# TurboID-TTP proximity partners in LPS-stimulated mouse RAW264.7 macrophages

Tristetraprolin (TTP, encoded by Zfp36) binds AU-rich elements in the mRNAs of inflammatory mediators such as TNF and speeds their decay. Here mouse RAW264.7 macrophage cells carried a doxycycline-inducible TurboID biotin ligase, either fused to TTP or on its own. Cells were stimulated with bacterial lipopolysaccharide (LPS) for 4 h, which induces and stabilises TTP, then given biotin for 15 min. Biotinylated proteins were captured on streptavidin, and the fusion was compared with TurboID alone.

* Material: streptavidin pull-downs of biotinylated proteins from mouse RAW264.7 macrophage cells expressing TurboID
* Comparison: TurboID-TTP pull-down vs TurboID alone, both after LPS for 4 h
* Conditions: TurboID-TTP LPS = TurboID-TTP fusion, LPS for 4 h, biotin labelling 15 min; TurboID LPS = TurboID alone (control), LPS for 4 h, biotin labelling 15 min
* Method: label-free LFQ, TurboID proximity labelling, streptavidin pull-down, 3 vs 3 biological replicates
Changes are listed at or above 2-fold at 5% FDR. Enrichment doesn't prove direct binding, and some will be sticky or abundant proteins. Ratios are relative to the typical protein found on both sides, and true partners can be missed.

Of 1943 proteins tested, 77 were enriched.

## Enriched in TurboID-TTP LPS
gene name	accession	name	fold	q
Zfp36	P22893	mRNA decay activator protein ZFP36	13000-fold	5e-07
Gigyf1	Q99MR1	GRB10-interacting GYF protein 1	1300-fold	5e-09
Rc3h1	Q4VGL6	Roquin-1	77-fold	1e-07
Gigyf2	Q6Y7W8	GRB10-interacting GYF protein 2	44-fold	4e-08
Eif4e2	Q8BMB3	Eukaryotic translation initiation factor 4E type 2	42-fold	9e-08
Cnot7	Q60809	CCR4-NOT transcription complex subunit 7	25-fold	2e-07
Cnot6l	Q8VEG6	CCR4-NOT transcription complex subunit 6-like	24-fold	9e-08
Tnrc6c	Q3UHC0	Trinucleotide repeat-containing gene 6C protein	11-fold	2e-07
Gvin1	Q80SU7	Interferon-induced very large GTPase 1	11-fold	3e-05
Tob2	Q9JM55	Protein Tob2	10-fold	3e-06
Cnot8	Q9D8X5	CCR4-NOT transcription complex subunit 8	8.5-fold	0.0001
Mrps9	Q9D7N3	Small ribosomal subunit protein uS9m	7.3-fold	8e-07
Mrps22	Q9CXW2	Small ribosomal subunit protein mS22	7.3-fold	1e-06
Cnot9	Q9JKY0	CCR4-NOT transcription complex subunit 9	7.2-fold	7e-07
Cnot11	Q9CWN7	CCR4-NOT transcription complex subunit 11	6.8-fold	3e-06
Cnot1	Q6ZQ08	CCR4-NOT transcription complex subunit 1	6.7-fold	1e-07
Ago2	Q8CJG0	Protein argonaute-2	6.5-fold	4e-06
Cnot3	Q8K0V4	CCR4-NOT transcription complex subunit 3	6.2-fold	3e-07
Tnrc6b	Q8BKI2	Trinucleotide repeat-containing gene 6B protein	6.1-fold	1e-07
Cnot2	Q8C5L3	CCR4-NOT transcription complex subunit 2	6-fold	2e-07
Mrps31	Q61733	Small ribosomal subunit protein mS31	6-fold	0.0001
Fubp3	A2AJ72	Far upstream element (FUSE) binding protein 3	6-fold	1e-07
Msi1	Q61474	RNA-binding protein Musashi homolog 1	5.7-fold	1e-06
Tnrc6a	Q3UHK8	Trinucleotide repeat-containing gene 6A protein	5.7-fold	1e-07
Cnot10	Q8BH15	CCR4-NOT transcription complex subunit 10	5.7-fold	2e-06
Mrps26	Q80ZS3	Small ribosomal subunit protein mS26	5.5-fold	5e-06
Ythdf3	Q8BYK6	YTH domain-containing family protein 3	5.4-fold	7e-07
Sik2	Q8CFH6	Serine/threonine-protein kinase SIK2	5.1-fold	3e-05
Ptcd3	Q14C51	Small ribosomal subunit protein mS39	5.1-fold	2e-06
Eif4enif1	Q9EST3	Eukaryotic translation initiation factor 4E transporter	5-fold	5e-07
Mrps5	Q99N87	Small ribosomal subunit protein uS5m	4.9-fold	0.0002
Lgals3bp	Q07797	Galectin-3-binding protein	4.8-fold	5e-06
Mrps35	Q8BJZ4	Small ribosomal subunit protein mS35	4.7-fold	0.002
R3hdm1	E9Q9Q2	R3H domain containing 1	4.5-fold	1e-06
Cep85	Q8BMK0	Centrosomal protein of 85 kDa	4.3-fold	1e-05
Cnot6	Q8K3P5	CCR4-NOT transcription complex subunit 6	4.2-fold	0.002
Helz	Q6DFV5	Probable helicase with zinc finger domain	3.2-fold	4e-05
Ywhae	P62259	14-3-3 protein epsilon	3.1-fold	0.0001
Tanc1	Q0VGY8	Protein TANC1	3.1-fold	5e-07
Atxn2	O70305	Ataxin-2	3-fold	3e-06
Marf1	Q8BJ34	Meiosis regulator and mRNA stability factor 1	3-fold	0.0002
Etfb	Q9DCW4	Electron transfer flavoprotein subunit beta	2.9-fold	0.007
Pum2	Q80U58	Pumilio homolog 2	2.8-fold	0.0006
Smg7	Q5RJH6	Nonsense-mediated mRNA decay factor SMG7	2.8-fold	2e-06
Pan3	Q640Q5	PAN2-PAN3 deadenylation complex subunit Pan3	2.8-fold	0.003
Glrx5	Q80Y14	Glutaredoxin-related protein 5, mitochondrial	2.8-fold	0.004
Pabpc1	P29341	Polyadenylate-binding protein 1	2.8-fold	2e-05
Fam184b	Q0KK56	Protein FAM184B	2.8-fold	0.002
Patl1	Q3TC46	Protein PAT1 homolog 1	2.6-fold	3e-06
Pabpc4	A3KFU5	Polyadenylate-binding protein	2.5-fold	5e-05
Card6	E9PWH2	Caspase recruitment domain family, member 6	2.4-fold	0.004
Mrps10	Q80ZK0	Small ribosomal subunit protein uS10m	2.4-fold	0.01
Isyna1	Q9JHU9	Inositol-3-phosphate synthase 1	2.4-fold	0.001
Celf1	P28659	CUGBP Elav-like family member 1	2.4-fold	0.001
Txnl1	Q8CDN6	Thioredoxin-like protein 1	2.3-fold	0.002
Apobec1	P51908	C->U-editing enzyme APOBEC-1	2.3-fold	0.0002
Helz2	E9QAM5	3'-5' exoribonuclease HELZ2	2.3-fold	0.0001
Dap3	Q9ER88	Small ribosomal subunit protein mS29	2.3-fold	0.0006
Rps6ka3	P18654	Ribosomal protein S6 kinase alpha-3	2.3-fold	4e-05
Ddx6	P54823	Probable ATP-dependent RNA helicase DDX6	2.2-fold	0.0002
Ywhaz	P63101	14-3-3 protein zeta/delta	2.2-fold	6e-05
Mbnl1	Q9JKP5	Muscleblind-like protein 1	2.2-fold	0.0001
Aco2	Q99KI0	Aconitate hydratase, mitochondrial	2.2-fold	0.002
Celf2	Q9Z0H4	CUGBP Elav-like family member 2	2.1-fold	0.05
Ythdc2	B2RR83	3'-5' RNA helicase YTHDC2	2.1-fold	0.02
Pum1	Q80U78	Pumilio homolog 1	2.1-fold	4e-05
Aldh2	P47738	Aldehyde dehydrogenase, mitochondrial	2.1-fold	0.0008
Suclg2	Q9Z2I8	Succinate--CoA ligase [GDP-forming] subunit beta, mitochondrial	2.1-fold	0.001
Ecpas	Q6PDI5	Proteasome adapter and scaffold protein ECM29	2.1-fold	5e-05
Gfm1	Q8K0D5	Elongation factor G, mitochondrial	2.1-fold	0.01
Idh3a	Q9D6R2	Isocitrate dehydrogenase [NAD] subunit alpha, mitochondrial	2-fold	0.008
Mov10	P23249	Putative helicase MOV-10	2-fold	0.0001
Ttn	A2ASS6	Titin	2-fold	0.004
Ankhd1	E9Q1M6	Ankyrin repeat and KH domain containing 1	2-fold	0.0001
Acadm	P45952	Medium-chain specific acyl-CoA dehydrogenase, mitochondrial	2-fold	8e-05
Depdc7	Q91WS7	DEP domain-containing protein 7	2-fold	1e-05

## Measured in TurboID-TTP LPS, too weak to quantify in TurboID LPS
gene	accession	protein name	replicates detected
Akr1a1	Q9JII6	Aldo-keto reductase family 1 member A1	3/3

Apart from the TTP bait itself, the most enriched proteins are the mRNA-decay and translational-repression machinery that TTP recruits. These include most CCR4-NOT deadenylase subunits (CNOT1, 2, 3, 6L, 7, 8, 9, 10 and 11), the GIGYF1/GIGYF2–4EHP (Eif4e2) repressor, Roquin-1, and the miRNA silencing proteins TNRC6A–C and Argonaute-2. The values show enrichment over free TurboID, which marks proteins that sit near TTP; they are not cellular abundances.